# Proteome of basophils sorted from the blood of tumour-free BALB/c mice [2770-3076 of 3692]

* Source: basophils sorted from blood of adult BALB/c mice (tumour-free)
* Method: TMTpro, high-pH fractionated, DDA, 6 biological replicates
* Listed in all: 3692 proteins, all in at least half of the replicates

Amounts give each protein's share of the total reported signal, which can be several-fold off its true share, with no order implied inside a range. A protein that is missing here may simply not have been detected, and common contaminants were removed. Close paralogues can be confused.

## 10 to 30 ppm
Abcb7 (Iron-sulfur clusters transporter ABCB7, mitochondrial); Abhd12 (Lysophosphatidylserine lipase ABHD12); Abraxas2 (BRISC complex subunit); Aftph (Aftiphilin); Agpat2 (1-acyl-sn-glycerol-3-phosphate acyltransferase beta); Ahcyl1 (S-adenosylhomocysteine hydrolase-like protein 1); Aifm2 (Ferroptosis suppressor protein 1); Aimp2 (Aminoacyl tRNA synthase complex-interacting multifunctional protein 2); Akap17a (A-kinase anchoring protein 17A); Akr7a2 (Aflatoxin B1 aldehyde reductase member 2); Akt2 (RAC-beta serine/threonine-protein kinase); Aldh6a1 (Methylmalonate-semialdehyde/malonate-semialdehyde dehydrogenase [acylating], mitochondrial); Alg2 (Alpha-1,3/1,6-mannosyltransferase ALG2); Ampd3 (AMP deaminase); Amy1 (Alpha-amylase 1); Ankrd17 (Ankyrin repeat domain-containing protein 17); Apoh (Beta-2-glycoprotein 1); Arfgap1 (ADP-ribosylation factor GTPase-activating protein 1); Arhgap27 (Rho GTPase-activating protein 27); Armc1 (Armadillo repeat-containing protein 1); Atp2b1 (Plasma membrane calcium-transporting ATPase 1); Bcl10 (B-cell lymphoma/leukemia 10); Bcl7b (B-cell CLL/lymphoma 7 protein family member B); Brd2 (Bromodomain-containing protein 2); Bri3bp (BRI3-binding protein); C1qa (Complement C1q subcomponent subunit A); Card19 (Caspase recruitment domain-containing protein 19).
Casp7 (Caspase-7); Ccdc22 (Coiled-coil domain-containing protein 22); Ccdc50 (Coiled-coil domain containing 50); Ccdc6 (Coiled-coil domain-containing protein 6); Ccm2 (Cerebral cavernous malformations protein 2 homolog); Cd68 (Macrosialin); Cenpc (Centromere protein C); Cep170 (Centrosomal protein of 170 kDa); Cep250 (Centrosomal protein 250); Cept1 (Choline/ethanolaminephosphotransferase 1); Chd2 (Chromodomain-helicase-DNA-binding protein 2); Chkb (Choline/ethanolamine kinase); Chmp1b2 (Charged multivesicular body protein 1B2); Chp1 (Calcineurin B homologous protein 1); Chtop (Chromatin target of PRMT1); Ciao1 (Probable cytosolic iron-sulfur protein assembly protein CIAO1); Cir1 (Corepressor interacting with RBPJ 1); Clns1a (Methylosome subunit pICln); Clpp (ATP-dependent Clp protease proteolytic subunit, mitochondrial); Clptm1l (Lipid scramblase CLPTM1L); Clu (Clusterin); Cma1 (Chymase 1, mast cell); Cnpy4 (Protein canopy homolog 4); Coa7 (Cytochrome c oxidase assembly factor 7); Cog6 (Conserved oligomeric Golgi complex subunit 6); Commd5 (COMM domain-containing protein 5); Commd9 (COMM domain-containing protein 9).
Comtd1 (Catechol O-methyltransferase domain-containing protein 1); Creb1 (Cyclic AMP-responsive element-binding protein 1); Cryzl1 (Quinone oxidoreductase-like protein 1); Ctsh (Pro-cathepsin H); Ctss (Cathepsin S); Cul4b (Cullin-4B); Cuta (Protein CutA); Cxcr2 (C-X-C chemokine receptor type 2); Dazap1 (DAZ-associated protein 1); Dcaf6 (DDB1- and CUL4-associated factor 6); Dctn4 (Dynactin subunit 4); Dctpp1 (dCTP pyrophosphatase 1); Dffa (DNA fragmentation factor subunit alpha); Dhcr24 (Delta(24)-sterol reductase); Dhx38 (Pre-mRNA-splicing factor ATP-dependent RNA helicase PRP16); Dlg1 (Disks large homolog 1); Dnaja3 (DnaJ homolog subfamily A member 3, mitochondrial); Dnajb4 (DnaJ homolog subfamily B member 4); Edc3 (Enhancer of mRNA-decapping protein 3); Efl1 (Elongation factor-like GTPase 1); Eif2b5 (Translation initiation factor eIF2B subunit epsilon); Etv6 (Transcription factor ETV6); Exoc3 (Exocyst complex component 3); Exosc10 (Exosome complex component 10); Faf1 (FAS-associated factor 1); Fahd2a (Oxaloacetate tautomerase Fahd2a, mitochondrial); Fam98a (Protein FAM98A).
Fcho2 (F-BAR domain only protein 2); Fcn1 (Ficolin-1); Fv4 (Retrovirus-related Env polyprotein from Fv-4 locus); Fxn (Frataxin, mitochondrial); Gab2 (Growth factor receptor bound protein 2-associated protein 2); Gbf1 (Golgi-specific brefeldin A-resistance guanine nucleotide exchange factor 1); Gc (Vitamin D-binding protein); Gfpt1 (Glutamine--fructose-6-phosphate aminotransferase [isomerizing] 1); Gimap5 (GTPase IMAP family member 5); Gm20441 (glutathione transferase); Gm20521 (Bcl-2-like protein 2); Gm21970 (Interferon alpha/beta receptor 2); Gm4841 (Interferon-gamma-inducible GTPase Ifgga3 protein); Gmppa (Mannose-1-phosphate guanylyltransferase regulatory subunit alpha); Gna15 (Guanine nucleotide-binding protein subunit alpha-15); Gnl2 (Nucleolar GTP-binding protein 2); Golga4 (Golgin subfamily A member 4); Golim4 (Golgi integral membrane protein 4); Gramd4 (GRAM domain-containing protein 4); Grhpr (Glyoxylate reductase/hydroxypyruvate reductase); Gsk3a (Glycogen synthase kinase-3 alpha); Gspt2 (Eukaryotic peptide chain release factor GTP-binding subunit ERF3B); Gss (Glutathione synthetase); H2bc21 (Histone H2B type 2-E); H6pd (GDH/6PGL endoplasmic bifunctional protein); Hagh (Hydroxyacylglutathione hydrolase, mitochondrial); Hdac3 (Histone deacetylase 3).
Hebp1 (Heme-binding protein 1); Hectd1 (E3 ubiquitin-protein ligase HECTD1); Hmgn1 (Non-histone chromosomal protein HMG-14); Htt (Huntingtin); Ighv14-1 (Immunoglobulin heavy variable 14-1); Inpp1 (Inositol polyphosphate 1-phosphatase); Ints12 (Integrator complex subunit 12); Ints2 (Integrator complex subunit 2); Iqsec1 (IQ motif and Sec7 domain 1); Irf2bp1 (Interferon regulatory factor 2-binding protein 1); Ist1 (IST1 homolog); Itch (E3 ubiquitin-protein ligase Itchy); Itih4 (Inter alpha-trypsin inhibitor, heavy chain 4); Itprid2 (Protein ITPRID2); Itsn1 (Intersectin-1); Kel (Kell blood group glycoprotein homolog); Kif5a (Kinesin heavy chain isoform 5A); Lancl2 (LanC-like protein 2); Larp1 (La-related protein 1); Larp4b (La-related protein 4B); Lcn2 (Lipocalin 2); Lig3 (DNA ligase 3); Lrrc57 (Leucine-rich repeat-containing protein 57); LRWD1 (Leucine-rich repeat and WD repeat-containing protein 1); Lsm12 (Protein LSM12); Maea (E3 ubiquitin-protein transferase MAEA); Map4k4 (non-specific serine/threonine protein kinase).
Mbnl3 (Muscleblind-like protein 3); Mcm3ap (Germinal-center associated nuclear protein); Me1 (NADP-dependent malic enzyme); Mecr (Enoyl-[acyl-carrier-protein] reductase, mitochondrial); Med25 (Mediator of RNA polymerase II transcription subunit 25); Mknk1 (MAP kinase-interacting serine/threonine-protein kinase 1); Mrpl21 (Large ribosomal subunit protein bL21m); Msr1 (Macrophage scavenger receptor types I and II); Mtmr3 (phosphatidylinositol-3,5-bisphosphate 3-phosphatase); Myd88 (Myeloid differentiation primary response protein MyD88); Myl6b (Myosin light chain 6B); Ncapg2 (Condensin-2 complex subunit G2); Ncbp3 (Nuclear cap-binding protein subunit 3); Ndufb9 (NADH dehydrogenase [ubiquinone] 1 beta subcomplex subunit 9); Ndufc2 (NADH dehydrogenase [ubiquinone] 1 subunit C2); Nemf (Ribosome quality control complex subunit NEMF); Nln (Neurolysin, mitochondrial); Nop16 (Nucleolar protein 16); Nqo1 (NAD(P)H dehydrogenase [quinone] 1); Nrbp1 (Nuclear receptor-binding protein); Nt5c2 (Cytosolic purine 5'-nucleotidase); Nt5dc1 (5'-nucleotidase domain-containing protein 1); Nt5dc2 (5'-nucleotidase domain containing 2); Nudcd3 (NudC domain-containing protein 3); Nudt2 (Bis(5'-nucleosyl)-tetraphosphatase [asymmetrical]); Oas1a (2'-5'-oligoadenylate synthase 1A); Otulinl (Inactive ubiquitin thioesterase OTULINL).
Paf1 (RNA polymerase II-associated factor 1 homolog); Paox (Peroxisomal N(1)-acetyl-spermine/spermidine oxidase); Papola (Poly(A) polymerase alpha); Pdia5 (Protein disulfide-isomerase A5); Pdlim2 (PDZ and LIM domain protein 2); Pfdn4 (Prefoldin subunit 4); Pfdn5 (Prefoldin subunit 5); Pin1 (Peptidyl-prolyl cis-trans isomerase NIMA-interacting 1); Pip4k2b (Phosphatidylinositol 5-phosphate 4-kinase type-2 beta); Pira12 (Paired-Ig-like receptor A12); Pirb (Paired immunoglobulin-like receptor B); Pithd1 (PITH domain-containing protein 1); Plcb2 (1-phosphatidylinositol 4,5-bisphosphate phosphodiesterase beta-2); Plekha2 (Pleckstrin homology domain-containing family A member 2); Poglut1 (Protein O-glucosyltransferase 1); Pola2 (DNA polymerase alpha subunit B); Pold3 (DNA polymerase delta subunit 3); Pop1 (Processing of 1, ribonuclease P/MRP family, (S. cerevisiae)); Ppp1cb (Serine/threonine-protein phosphatase PP1-beta catalytic subunit); Ppp1r12c (Protein phosphatase 1 regulatory subunit 12C); Ppp1r8 (Nuclear inhibitor of protein phosphatase 1); Ppp4c (Serine/threonine-protein phosphatase 4 catalytic subunit); Prkra (Interferon-inducible double-stranded RNA-dependent protein kinase activator A); Prkrip1 (PRKR-interacting protein 1); Prxl2a (Peroxiredoxin-like 2A); Psmf1 (Proteasome inhibitor PI31 subunit); Ptgis (Prostacyclin synthase).
Ptp4a1 (Protein tyrosine phosphatase type IVA 1); Ptpn18 (Tyrosine-protein phosphatase non-receptor type 18); Ptprj (Receptor-type tyrosine-protein phosphatase eta); Q8K039 (Uncharacterized protein KIAA1143 homolog); Qki (KH domain-containing RNA-binding protein QKI); Qrich1 (Glutamine-rich 1); Rab11fip5 (Rab11 family-interacting protein 5); Rab24 (Ras-related protein Rab-24); Rab3gap1 (Rab3 GTPase-activating protein catalytic subunit); Rab3gap2 (RAB3 GTPase activating protein subunit 2); Rabgap1 (Rab GTPase-activating protein 1); Rabggta (Geranylgeranyl transferase type-2 subunit alpha); Ralb (Ras-related protein Ral-B); Ralbp1 (RalA-binding protein 1); Rap1gds1 (Rap1 GTPase-GDP dissociation stimulator 1); Rapgef6 (Rap guanine nucleotide exchange factor (GEF) 6); Rbbp9 (Serine hydrolase RBBP9); Rbl2 (Retinoblastoma-like protein 2); Rbm27 (RNA-binding protein 27); Retreg3 (Reticulophagy regulator 3); Rfc3 (Replication factor C subunit 3); Rftn1 (Raftlin); Riok3 (Serine/threonine-protein kinase RIO3); Rnase4 (Ribonuclease 4); Rnf113a2 (Ring finger protein 113A2); Rnf121 (E3 ubiquitin ligase Rnf121); Rnf123 (E3 ubiquitin-protein ligase RNF123).
Rnps1 (RNA-binding protein with serine-rich domain 1); Rpa3 (Replication protein A 14 kDa subunit); S2bpcox16 (Cytochrome c oxidase assembly protein COX16 homolog, mitochondrial); Samd9l (Sterile alpha motif domain-containing protein 9-like); Sap130 (Histone deacetylase complex subunit SAP130); Saraf (Store-operated calcium entry-associated regulatory factor); Scamp1 (Secretory carrier-associated membrane protein 1); Sema4d (Semaphorin-4D); Sepsecs (O-phosphoseryl-tRNA(Sec) selenium transferase); Serping1 (Plasma protease C1 inhibitor); Sh2d3c (SH2 domain-containing protein 3C); Sirt7 (NAD-dependent protein deacetylase sirtuin-7); Slain2 (SLAIN motif-containing protein 2); Slc16a3 (Monocarboxylate transporter 4); Slc2a1 (Solute carrier family 2, facilitated glucose transporter member 1); Slc2a6 (Solute carrier family 2, facilitated glucose transporter member 6); Slc4a7 (Anion exchange protein); Slc9a9 (Sodium/hydrogen exchanger 9); Snip1 (Smad nuclear-interacting protein 1); Sp3 (Transcription factor Sp3); Src (Proto-oncogene tyrosine-protein kinase Src); Stat6 (Signal transducer and transcription activator 6); Sting1 (Stimulator of interferon genes protein); Strip1 (Striatin-interacting protein 1); Stx17 (Syntaxin-17); Supt6h (Transcription elongation factor SPT6); Syap1 (Synapse-associated protein 1).
Synrg (Synergin, gamma); Syvn1 (E3 ubiquitin-protein ligase synoviolin); Taf9 (Transcription initiation factor TFIID subunit 9); Tbc1d1 (TBC1 domain family member 1); Tbc1d10a (TBC1 domain family, member 10a); Tbl1x (F-box-like/WD repeat-containing protein TBL1X); Tbxas1 (Thromboxane-A synthase); Thoc5 (THO complex subunit 5 homolog); Thyn1 (Thymocyte nuclear protein 1); Timm17b (Mitochondrial import inner membrane translocase subunit Tim17-B); Tmem109 (Voltage-gated monoatomic cation channel TMEM109); Tmem160 (Transmembrane protein 160); Tmem165 (Putative divalent cation/proton antiporter TMEM165); Tmem87a (Transmembrane protein 87A); Tmem9b (Transmembrane protein 9B); Tmppe (Transmembrane protein with metallophosphoesterase domain); Tnpo2 (Transportin-2); Tor4a (Torsin-4A); Trappc1 (Trafficking protein particle complex subunit 1); Trappc14 (Trafficking protein particle complex subunit 14); Trim21 (E3 ubiquitin-protein ligase TRIM21); Trmt2a (tRNA (uracil-5-)-methyltransferase homolog A); Trmt6 (tRNA (adenine(58)-N(1))-methyltransferase non-catalytic subunit TRM6); Tsc22d4 (TSC22 domain family protein 4); Tubal3 (Tubulin alpha chain-like 3); Tubg1 (Tubulin gamma-1 chain); Tusc3 (Tumor suppressor candidate 3).
Twf1 (Twinfilin-1); Txndc5 (Thioredoxin domain-containing protein 5); Uba3 (NEDD8-activating enzyme E1 catalytic subunit); Ube2e3 (Ubiquitin-conjugating enzyme E2 E3); Ube2h (Ubiquitin-conjugating enzyme E2 H); Ubr7 (Putative E3 ubiquitin-protein ligase UBR7); Ubxn6 (UBX domain-containing protein 6); Ugt1a7 (UDP-glucuronosyltransferase 1A7); Upp1 (Uridine phosphorylase 1); Usp47 (Ubiquitin carboxyl-terminal hydrolase 47); Vipas39 (Spermatogenesis-defective protein 39 homolog); Vps37b (Vacuolar protein sorting-associated protein 37B); Vps45 (Vacuolar protein sorting-associated protein 45); Vti1b (Vesicle transport through interaction with t-SNAREs homolog 1B); Washc2 (WASH complex subunit 2); Washc5 (WASH complex subunit 5); Wdr77 (Methylosome protein WDR77); Wtap (Pre-mRNA-splicing regulator WTAP); Xrcc6 (X-ray repair cross-complementing protein 6); Zgpat (Zinc finger CCCH-type with G patch domain-containing protein); Zmynd8 (Zinc finger, MYND-type containing 8); Znf22 (Zinc finger protein 22); Znf512 (Zinc finger protein 512); Zzef1 (Zinc finger, ZZ-type with EF hand domain 1).

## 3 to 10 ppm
Ap3m1 (AP-3 complex subunit mu-1); E2f4 (Transcription factor E2F4); Ercc6l (DNA excision repair protein ERCC-6-like); Galnt6 (Polypeptide N-acetylgalactosaminyltransferase 6); Irgm1 (Immunity-related GTPase family M protein 1); Nisch (Nischarin); Nsd3 (Histone-lysine N-methyltransferase NSD3); Optn (Optineurin); Ppox (Protoporphyrinogen oxidase); Slfn1 (Schlafen family member 1); Stat2 (Signal transducer and activator of transcription); Tuba1c (Tubulin alpha-1C chain); Tubb6 (Tubulin beta-6 chain).